**Nitrate reductase, beta subunit (SAOUHSC_02680) in Staphylococcus aureus [Q2FVM2]**

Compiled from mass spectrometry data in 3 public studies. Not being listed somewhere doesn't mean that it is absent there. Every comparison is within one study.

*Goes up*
* A549 cell infection environment vs TSB medium — ciprofloxacin-resistant Staphylococcus aureus (strain NCTC 8325 background) — 2.9-fold (n=3)
* A549 cell infection environment vs TSB medium — ciprofloxacin-sensitive Staphylococcus aureus (strain NCTC 8325 background) — 2.8-fold (n=3)
* 3.13 µM I16 vs DMSO, stationary phase — Staphylococcus aureus NCTC 8325 cultures in stationary growth phase — 2.7-fold (n=3)

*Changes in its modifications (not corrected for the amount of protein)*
* T8 phosphorylation (Q2FVM2): acidic pH 5.5 vs pH 7.4, wild type — Staphylococcus aureus NCTC 8325 cells — 5.6-fold higher (n=4)